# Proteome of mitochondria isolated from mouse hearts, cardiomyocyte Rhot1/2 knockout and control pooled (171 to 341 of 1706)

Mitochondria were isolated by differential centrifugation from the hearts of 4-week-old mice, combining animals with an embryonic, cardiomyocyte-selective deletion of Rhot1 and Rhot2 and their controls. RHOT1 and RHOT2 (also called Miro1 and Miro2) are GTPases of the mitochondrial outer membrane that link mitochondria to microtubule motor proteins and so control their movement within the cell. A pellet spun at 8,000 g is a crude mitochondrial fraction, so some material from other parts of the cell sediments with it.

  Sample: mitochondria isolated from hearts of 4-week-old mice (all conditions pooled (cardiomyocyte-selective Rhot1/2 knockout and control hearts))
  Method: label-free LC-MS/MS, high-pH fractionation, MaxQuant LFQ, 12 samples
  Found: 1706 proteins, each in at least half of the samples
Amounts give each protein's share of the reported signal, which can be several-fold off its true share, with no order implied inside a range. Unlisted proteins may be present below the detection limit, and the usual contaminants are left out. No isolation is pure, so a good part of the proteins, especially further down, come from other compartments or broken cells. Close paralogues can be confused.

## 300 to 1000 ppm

  Abhd11
  Acaa1a/Acaa1b
  Acad10
  Acad8
  Acad9
  Adhfe1
  Afg1l
  Ak2
  Ak3
  Alb
  Aldh1b1
  Aldh4a1
  Aldh5a1
  Apoo
  Atp2a2
  Atp5mg
  Auh
  Bckdha
  Bckdhb
  Bphl
  C1qbp
  C3
  Cat
  Cavin1
  Cbr2
  Cbr4
  Chchd2
  Chchd4
  Chchd7
  Cisd1
  Ckap4
  Cmc1
  Coq3
  Coq5
  Cox6c
  Cox7a2
  Crat
  Csrp3
  Ctsd
  Dbt
  Dhrs4
  Echdc3
  Eci2
  Ehd4
  Ephx2
  Fabp3
  Fabp4
  Gcn1
  Gpx4
  Grpel1
  Gstk1
  H1-2
  H1-4
  H4c1
  Hist1h2bp/H2bc12/H2bc4/…
  Hk1
  Hmgcl
  Hsd17b4
  Hsd17b8
  Iars2
  Isoc2a
  Lap3
  Ldhb
  Mccc1
  Mdh1
  Me3
  Mlycd
  Mrpl12
  Mrps22
  Mrps23
  Myh7
  Myom1
  Ndufa13
  Nnt
  Nudc
  Opa1
  Pcca
  Pdhx
  Pdia3
  Pdk2
  Ppa2
  Ppia
  Prdx1
  Ptcd3
  Ptges2
  Rmdn1
  Rpl5
  Rplp1
  Rpsa
  Rtn4ip1
  Sh3d19
  Slc25a3
  Slirp
  Sod1
  Sorbs1
  Spr
  Srl
  Suclg2
  Timm13
  Timm44
  Timm8b
  Tnnc1
  Tsfm
  Uqcr11
  Vdac2
  Vdac3
  Vim
  Vwa8

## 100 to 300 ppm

  Acp6
  Actn3
  Armc1
  Atp1a1
  Atp1b1
  Bsg
  Chchd6
  Ckm
  Clpp
  Cmc2
  Cox17
  Eef1a1
  Eef2
  Endog
  Ethe1
  Fahd1
  Fahd2a
  Fxn
  Gcdh
  Gfm1
  H1-5
  Hccs
  Higd1a
  Hsp90b1
  Hspa5
  Isca1
  Kyat3
  Lypla1
  Mecr
  Mpc2
  Mrps35
  Mrrf
  Myh11
  Myoz2
  Naxd
  Ndufb4
  Ndufb8
  Nebl
  Nfs1
  P4hb
  Pdk1
  Pfkm
  Pmpca
  Pmpcb
  Ptma
  Rpl13
  Rplp2
  Rps8
  Samm50
  Sirt5
  Slc25a11
  Slc25a12
  Ssbp1
  Stoml2
  Timm10
  Timm10b
  Tmem11
  Tomm20
  Trim72
  Ttn
  Txn2
  Txnrd2
  Uqcc2